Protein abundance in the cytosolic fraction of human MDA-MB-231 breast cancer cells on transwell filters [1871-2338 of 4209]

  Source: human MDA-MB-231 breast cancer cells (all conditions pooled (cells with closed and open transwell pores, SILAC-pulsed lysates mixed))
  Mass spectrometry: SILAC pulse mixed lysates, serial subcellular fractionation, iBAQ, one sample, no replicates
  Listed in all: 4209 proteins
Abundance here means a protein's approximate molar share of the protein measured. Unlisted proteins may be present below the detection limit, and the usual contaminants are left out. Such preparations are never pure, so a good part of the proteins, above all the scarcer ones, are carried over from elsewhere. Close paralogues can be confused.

gene,amount (ppm),known location
UQCRB,17,mitochondrion
FAF1,17,nucleus
SRP54,17,nucleus and cytoplasm
UBE2O,17,cytoplasm and nucleus
TSC22D2,17,
GMPR,17,
TRIM21,17,cytoplasm and cytoplasmic vesicle
USP15,17,cytoplasm and nucleus
RAB5A,17,cell membrane and early endosome membrane
UMPS,17,
RAB23,17,cell membrane and cytoplasm
SELENBP1,17,nucleus and cytoplasm
AFAP1L2,17,cytoplasm
UBE3C,17,
CD47,17,cell membrane
PPP6R1,17,cytoplasm
RABL6,17,cytoplasm and nucleus
SDC4,17,membrane and secreted
SNAP29,17,cytoplasm and Golgi
HYPK,17,nucleus and cytoplasm
PHAX,17,nucleus and nucleoplasm
EXOSC5,17,nucleus and nucleolus
PQBP1,17,nucleus and cytoplasmic granule
ERRFI1,17,cytoplasm and cell membrane
ALDH2,17,mitochondrion
BACC1,17,nucleus
DLGAP4,17,membrane
HDAC2,17,nucleus and cytoplasm
MMTAG2,17,
WASL,17,cytoplasm and cytoskeleton
NCBP1,17,nucleus and cytoplasm
UCK2,17,
UFC1,17,
IPO4,17,cytoplasm and nucleus
RCN3,17,endoplasmic reticulum
ASMTL,16,
ZC3HAV1,16,cytoplasm and nucleus
IFI35,16,cytoplasm and nucleus
OFD1,16,cytoplasm and cytoskeleton
CTNND1,16,cell junction and adherens junction
SERINC1,16,endoplasmic reticulum
CUL2,16,nucleus
CYB5R4,16,endoplasmic reticulum
CD58,16,cell membrane
ELMO2,16,cytoplasm and cytosol
EBNA1BP2,16,nucleus and nucleolus
RCN2,16,endoplasmic reticulum
GCLC,16,
MFN1,16,mitochondrion and cytoplasm
HSPA14,16,cytoplasm and cytosol
RNF181,16,
FIS1,16,mitochondrion and peroxisome
SF3A3,16,nucleus
NR3C1,16,cytoplasm and nucleus
HSD17B11,16,endoplasmic reticulum and lipid droplet
UBR4,16,cytoplasm and cytoskeleton
APBB1IP,16,cell membrane and cell projection
RIGI,16,cytoplasm and cell projection
PPT1,16,lysosome and secreted
TRAPPC4,16,postsynaptic cell membrane and Golgi
NIP7,16,nucleus and nucleolus
TRIM47,16,cytoplasm and nucleus
H1-10,16,nucleus and chromosome
AAAS,16,nucleus and nuclear pore complex
THRAP3,16,nucleus and nucleoplasm
SNAPIN,15,membrane and cytoplasm
CD74,15,cell membrane and endoplasmic reticulum
NT5C,15,cytoplasm
ZNF622,15,cytoplasm and nucleus
SEC11A,15,endoplasmic reticulum
SMIM13,15,membrane
ATP6V1H,15,cytoplasmic vesicle and clathrin-coated vesicle membrane
ATP13A1,15,endoplasmic reticulum
RALA,15,cell membrane and cleavage furrow
AGFG1,15,nucleus and cytoplasmic vesicle
PPIE,15,nucleus
HSD17B12,15,endoplasmic reticulum
PNO1,15,nucleus and nucleolus
DNAJC7,15,cytoplasm and nucleus
IRF2BP2,15,cytoplasm and nucleus
HERC4,15,cytoplasm and cytosol
MVD,15,cytoplasm
LIMS1,15,cell junction and focal adhesion
JMJD6,15,nucleus and nucleoplasm
ACACA,15,cytoplasm and cytosol
SART3,15,nucleus and nucleoplasm
LSM14B,15,cytoplasm and cytoplasmic ribonucleoprotein granule
BDH2,15,cytoplasm
GBP2,15,cytoplasmic vesicle membrane and Golgi
GRIPAP1,15,early endosome membrane and recycling endosome membrane
ABRAXAS2,15,cytoplasm and nucleus
MRI1,15,nucleus and cytoplasm
PYCARD,15,cytoplasm and inflammasome
ASPSCR1,15,endomembrane system and endoplasmic reticulum
ROCK1,15,cytoplasm and cytoskeleton
ARFIP2,15,Golgi
PANK4,15,cytoplasm
EPB41L2,15,cytoplasm and cytoskeleton
ATP5MG,15,mitochondrion
PELO,15,cytoplasm
BABAM1,15,cytoplasm and nucleus
HIGD1A,15,mitochondrion
GLB1,15,lysosome and cytoplasm
ASF1A,15,nucleus and chromosome
RRM1,15,cytoplasm
STRN4,15,cytoplasm
LYPLAL1,14,cytoplasm and cytosol
RAB32,14,mitochondrion and cytoplasmic vesicle
CDK4,14,cytoplasm and nucleus
NAA20,14,cytoplasm and nucleus
IKBIP,14,endoplasmic reticulum
TPR,14,nucleus and nuclear pore complex
RRM2,14,cytoplasm and nucleus
CEP43,14,cytoplasm and cytoskeleton
XRCC4,14,nucleus and chromosome
TXNDC12,14,endoplasmic reticulum
GPN1,14,cytoplasm and nucleus
SCAMP4,14,membrane
NOP56,14,nucleus and nucleolus
COMMD8,14,cytoplasm and nucleus
SOAT1,14,endoplasmic reticulum
FLYWCH2/FLYWCH1,14,
TRAP1,14,mitochondrion
SNX15,14,cytoplasm and membrane
PTPRJ,14,cell membrane and cell projection
NUP93,14,nucleus and nuclear pore complex
PARD6B,14,cytoplasm and cell membrane
EIF1AD,14,nucleus
NAA25,14,cytoplasm
SCAMP1,14,Golgi and recycling endosome membrane
DIS3,14,cytoplasm and nucleus
OVCA2,14,
AIDA,14,
MAPKAPK3,14,nucleus and cytoplasm
GOLPH3,14,Golgi and mitochondrion
ATP2B1,14,cell membrane and basolateral cell membrane
MAPRE2,14,cytoplasm and cytoskeleton
DNAAF5,14,cytoplasm and dynein axonemal particle
SNRNP200,14,nucleus
CUL1,14,
ARHGAP29,14,
TRMT61A,14,nucleus
TIGAR,14,cytoplasm and nucleus
SUCLG2,14,mitochondrion
CCAR2,14,nucleus and cytoplasm
FAM98B,14,nucleus and cytoplasm
TACC3,14,cytoplasm and cytoskeleton
CCDC47,14,endoplasmic reticulum and rough endoplasmic reticulum membrane
VPS37C,14,late endosome membrane
DRG2,14,nucleus and cytoplasm
IST1,14,cytoplasmic vesicle and cytoplasm
NAPRT,14,cytoplasm and cytosol
ACSL3,14,mitochondrion and peroxisome
PTK2,14,cell junction and focal adhesion
CISD2,14,endoplasmic reticulum and mitochondrion
ACTR10,14,cytoplasm and cytoskeleton
EXOSC9,14,cytoplasm and nucleus
RNASEH2C,14,nucleus
CTNNBL1,14,nucleus and cytoplasm
IGFBP7,14,secreted
SYPL1,14,cytoplasmic vesicle membrane and melanosome
NEU1,14,lysosome and cell membrane
TAGLN,14,cytoplasm
GEMIN5,13,nucleus and nucleoplasm
BAD,13,mitochondrion and cytoplasm
TRIM16,13,cytoplasm
RPL22L1,13,
JAGN1,13,endoplasmic reticulum
CFDP1,13,chromosome and centromere
ABI1,13,cytoplasm and nucleus
ZW10,13,cytoplasm and endoplasmic reticulum
FUBP3,13,nucleus
NUFIP2,13,nucleus and cytoplasm
DSP,13,cell junction and desmosome
CRIP2,13,
PRMT3,13,cytoplasm and cytosol
RAB11FIP5,13,cytoplasm and recycling endosome membrane
POLR1D,13,
ASAP1,13,cytoplasm and membrane
TLR5,13,cell membrane
TSC22D4,13,nucleus and cytoplasm
RSL1D1,13,nucleus and nucleolus
ITGB4,13,cell membrane and cell junction
TMED1,13,cell membrane and endoplasmic reticulum
DECR1,13,mitochondrion
PDHA1,13,mitochondrion
RNASEH2B,13,nucleus
GYG1,13,cytoplasm and nucleus
PHLDA1,13,cytoplasm and cytoplasmic vesicle
CCDC22,13,endosome and cytoplasm
NDUFA8,13,mitochondrion
EPHA2,13,cell membrane and cell projection
STK10,13,cell membrane
MRE11,13,nucleus and chromosome
HINT2,13,mitochondrion
VPS4B,13,late endosome membrane
SEC24B,13,cytoplasmic vesicle and copii-coated vesicle membrane
TBC1D4,13,cytoplasm
BUD31,13,nucleus
SEC24A,13,cytoplasmic vesicle and copii-coated vesicle membrane
WDR5,13,nucleus
MBP,13,myelin membrane and nucleus
BAG5,13,
TP53I3,13,
PSPC1,13,nucleus and nucleolus
DLG1,13,cell membrane and basolateral cell membrane
TIMM50,13,mitochondrion and nucleus
PAAF1,13,
TBL1XR1,13,nucleus
BICD2,13,Golgi and cytoplasm
AAK1,13,cell membrane and membrane
NHP2,13,nucleus and nucleolus
LMAN2,13,endoplasmic reticulum and Golgi
TMCO1,13,endoplasmic reticulum and Golgi
USP47,13,cytoplasm
ARFGEF2,13,cytoplasm and membrane
ITGA6,13,cell membrane
TMED7/TICAM2,12,endoplasmic reticulum and Golgi
SPANXB1,12,cytoplasm and nucleus
RWDD4,12,
SNAP23,12,cell membrane and synapse
OTULIN,12,cytoplasm
LMAN2L,12,endoplasmic reticulum and Golgi
BUD23,12,nucleus and nucleoplasm
DHRS11,12,secreted
TPMT,12,cytoplasm
GET4,12,cytoplasm and cytosol
EXOSC8,12,cytoplasm and nucleus
SURF2,12,
SPC25,12,nucleus and chromosome
NLE1,12,nucleus and nucleolus
SF3B1,12,nucleus
DLAT,12,mitochondrion
CD55,12,cell membrane and secreted
RTCA,12,nucleus and nucleoplasm
LRRC40,12,
TRADD,12,nucleus and cytoplasm
FMNL1,12,cytoplasm and cell membrane
TNS3,12,cell junction and focal adhesion
GBF1,12,Golgi and endoplasmic reticulum
EEF1A2,12,endoplasmic reticulum
RNPS1,12,nucleus and cytoplasm
COX5A,12,mitochondrion
PUS7,12,nucleus
RTN3,12,endoplasmic reticulum and Golgi
COMMD9,12,nucleus and cytoplasmic vesicle
IGFBP2,12,secreted
SLC7A6OS,12,cytoplasm and nucleus
ATG5,12,cytoplasm and preautophagosomal structure membrane
TOR1AIP1,12,nucleus
HP1BP3,12,nucleus and chromosome
SMC3,12,nucleus and chromosome
POLR2M,12,
POSTN,12,Golgi and secreted
TMEM205,12,membrane
EDC4,12,cytoplasm and p-body
DNAJB11,12,endoplasmic reticulum
IDH3A,12,mitochondrion
CCDC32,12,membrane and coated pit
NDUFA5,12,mitochondrion
ERCC6L,12,chromosome and centromere
RCSD1,12,
SMURF2,12,nucleus and cytoplasm
VAC14,12,endosome membrane and microsome membrane
BCL2L1,12,mitochondrion and cytoplasmic vesicle
ARK2N,12,nucleus
ATP5PO,12,mitochondrion
TRMT1,12,mitochondrion and nucleus
TTL,12,
ETFA,12,mitochondrion
RAB5B,12,cell membrane and early endosome membrane
PTRH2,12,mitochondrion
LIMD1,12,cytoplasm and nucleus
RAE1,12,cytoplasm and nucleus
IFRD2,12,
HACD3,11,endoplasmic reticulum
CUL5,11,nucleus
ATP5F1C,11,mitochondrion
KLC4,11,cytoplasm and cytoskeleton
SFXN1,11,mitochondrion
NLN,11,mitochondrion and cytoplasm
PRRC2C,11,cytoplasm and stress granule
TRA2A,11,nucleus
LARP4B,11,cytoplasm and cytosol
ETHE1,11,cytoplasm and nucleus
RPS6KA1,11,nucleus and cytoplasm
RABEP1,11,cytoplasm and early endosome
TRAF2,11,cytoplasm
UBE2Q1,11,nucleus and cell projection
RAPH1,11,cell membrane and cell projection
SEC16A,11,endoplasmic reticulum and Golgi
ARHGAP17,11,membrane and cytoplasm
COMMD2,11,cytoplasm
MAVS,11,mitochondrion and peroxisome
MACF1,11,
FTSJ1,11,cytoplasm and nucleus
DCTN5,11,cytoplasm and cytoskeleton
IL18,11,cytoplasm and cytosol
PDLIM2,11,cytoplasm and nucleus
RPAP3,11,
PGM2L1,11,cytoplasm and cytosol
DPY30,11,nucleus and Golgi
CSTF2,11,nucleus
CCDC93,11,early endosome
ARRB1,11,cytoplasm and nucleus
THOC3,11,nucleus
PPP1R13L,11,cytoplasm and nucleus
MAP2K4,11,cytoplasm and nucleus
SRSF10,11,nucleus and cytoplasm
GRAMD1C,11,endoplasmic reticulum and cell membrane
EGLN1,11,cytoplasm and nucleus
MRPL4,11,mitochondrion
FTH1,11,cytoplasm and lysosome
CD82,11,cell membrane and cytoplasmic vesicle
IARS2,11,mitochondrion
SNX27,11,early endosome membrane and cytoplasm
CC2D1A,11,cytoplasm and nucleus
OGFOD1,11,cytoplasm and nucleus
TJP1,11,cell membrane and cell junction
SUMF2,11,endoplasmic reticulum
IRAK2,11,
NCLN,11,endoplasmic reticulum
PHF5A,11,nucleus
WDR55,10,nucleus and nucleolus
UBXN4,10,endoplasmic reticulum and nucleus
IPO11,10,cytoplasm and nucleus
OGT,10,nucleus and cytoplasm
TBC1D23,10,Golgi and cytoplasmic vesicle
STRN,10,cytoplasm and membrane
MED6,10,nucleus
GNPDA2,10,cytoplasm
TIMM8A,10,mitochondrion
SEPTIN10,10,cytoplasm and cytoskeleton
CHMP4A,10,cytoplasmic vesicle membrane and late endosome membrane
HNRNPH2,10,nucleus and nucleoplasm
EXOSC2,10,cytoplasm and nucleus
NFKB1,10,cytoplasm and nucleus
USP10,10,cytoplasm and nucleus
RTF1,10,nucleus and nucleoplasm
STRN3,10,cytoplasm and membrane
SUCLG1,10,mitochondrion
PML,10,nucleus and nucleoplasm
CHMP1B,10,cytoplasm and cytosol
GPHN,10,postsynaptic cell membrane and cell membrane
CCNDBP1,10,cytoplasm and nucleus
RPP30,10,nucleus and nucleolus
DDA1,10,
MVK,10,cytoplasm and peroxisome
HOMER3,10,cytoplasm and postsynaptic density
ATXN2,10,cytoplasm
STT3B,10,endoplasmic reticulum
MRTO4,10,nucleus and nucleolus
NUMA1,10,nucleus and nucleoplasm
PCYOX1,10,lysosome
CUL4A,10,
SHPK,10,cytoplasm
CASP8,10,cytoplasm and nucleus
SIRT5,10,mitochondrion and cytoplasm
NUMB,10,cell membrane and endosome membrane
PHF6,9.9,nucleus and nucleolus
PXK,9.9,cytoplasm and cell membrane
PCID2,9.9,cytoplasm and nucleus
PKN1,9.9,cytoplasm and nucleus
CEP41,9.9,cytoplasm and cytoskeleton
IGF2BP3,9.9,nucleus and cytoplasm
NEDD4L,9.9,cytoplasm and Golgi
NEDD4,9.9,cytoplasm and nucleus
ELP3,9.9,cytoplasm and nucleus
MYLK,9.9,cytoplasm and cell projection
EHBP1L1,9.8,endosome
ESAM,9.8,cell junction and adherens junction
IFI16,9.8,nucleus and cytoplasm
RBM14,9.8,nucleus and nucleolus
MRPS25,9.8,mitochondrion
ATXN3,9.8,nucleus and lysosome
PANK2,9.8,mitochondrion and nucleus
MINDY3,9.8,nucleus
GSTK1,9.7,peroxisome
ASPH,9.7,endoplasmic reticulum and sarcoplasmic reticulum membrane
DHX29,9.7,cytoplasm
ZFAND3,9.7,
RIMOC1,9.7,cytoplasm and cytosol
PSMF1,9.6,cytoplasm and endoplasmic reticulum
ANKFY1,9.6,cytoplasm and endosome membrane
ABHD10,9.6,mitochondrion
IRF3,9.6,cytoplasm and nucleus
ESYT2,9.6,cell membrane and endoplasmic reticulum
TRIM56,9.6,cytoplasm
MOCS3,9.6,cytoplasm and cytosol
RNASEH2A,9.6,nucleus
TGFB1I1,9.6,cell junction and focal adhesion
PRPF6,9.5,nucleus and nucleoplasm
AGO2,9.5,cytoplasm and p-body
GGPS1,9.5,cytoplasm and perinuclear region
MBNL1,9.5,nucleus and cytoplasm
VAV2,9.5,
SNW1,9.5,nucleus
ELP6,9.5,cytoplasm and nucleus
DNAAF10,9.5,dynein axonemal particle
GATD1,9.5,secreted and early endosome
STK4,9.5,cytoplasm and nucleus
TIMM44,9.5,mitochondrion
SETD3,9.4,cytoplasm and nucleus
CDCP1,9.4,cell membrane and secreted
MARK2,9.4,cell membrane and cytoplasm
FHL3,9.4,nucleus and cytoplasm
STXBP1,9.4,cytoplasm and cytosol
TRIO,9.4,cytoplasm and cell projection
DNMT1,9.4,nucleus
SRXN1,9.3,cytoplasm
MYD88,9.3,cytoplasm and nucleus
RNF14,9.3,cytoplasm and nucleus
NELFE,9.3,nucleus and chromosome
ATP1B3,9.3,apical cell membrane and basolateral cell membrane
PARP4,9.3,cytoplasm and nucleus
FTO,9.3,nucleus and cytoplasm
NMD3,9.2,cytoplasm and nucleus
LARP6,9.2,cytoplasm and nucleus
FCHSD1,9.2,cytoplasm and perikaryon
TRMT5,9.2,mitochondrion and nucleus
PTEN,9.2,cytoplasm and nucleus
ADD3,9.2,cytoplasm and cytoskeleton
P3H1,9.2,endoplasmic reticulum and secreted
PPIF,9.2,mitochondrion
RNF214,9.1,
SLC4A1AP,9.1,nucleus and cytoplasm
ARL8A,9.1,late endosome membrane and lysosome
SP100,9.1,nucleus and pml body
PPP2R1B,9.1,
FNBP1,9.1,cytoplasm and cytoskeleton
SFXN3,9.1,mitochondrion
RILPL1,9,cytoplasm and cytosol
LTV1,9,cytoplasm
DUSP12,9,nucleus and cytoplasm
HPF1,9,chromosome and nucleus
AP1G2,9,Golgi and cytoplasmic vesicle membrane
EBP,9,endoplasmic reticulum and nucleus
LLGL1,9,early endosome membrane and Golgi
LAMTOR3,9,late endosome membrane
MID1,9,cytoplasm and cytoskeleton
POFUT1,9,endoplasmic reticulum
TMUB1,9,membrane and postsynaptic cell membrane
TOMM70,9,mitochondrion
SLC35B2,8.9,Golgi
SH2D4A,8.9,cytoplasm
CCDC25,8.9,cell membrane and endomembrane system
LMBRD1,8.9,endoplasmic reticulum and lysosome
MMP14,8.8,cell membrane and melanosome
ILKAP,8.8,cytoplasm
CSTF1,8.8,nucleus
TMEM33,8.8,endoplasmic reticulum and melanosome
TACC2,8.8,cytoplasm and nucleus
GLS,8.8,mitochondrion and cytoplasm
ALDH18A1,8.8,mitochondrion
H2AC1,8.8,nucleus and chromosome
ENDOD1,8.8,secreted
TMED4,8.8,endoplasmic reticulum
ARIH2,8.8,nucleus and cytoplasm
BIN3,8.7,cytoplasm and cytoskeleton
GNB1L,8.7,cytoplasm and nucleus
CHTOP,8.7,nucleus and nucleolus
PACS1,8.7,Golgi
ATG7,8.7,cytoplasm and preautophagosomal structure
TRNT1,8.7,mitochondrion and cytoplasm
SCFD1,8.7,cytoplasm and endoplasmic reticulum
NANP,8.7,
WDR26,8.7,cytoplasm and nucleus
RAB3GAP1,8.7,cytoplasm and endoplasmic reticulum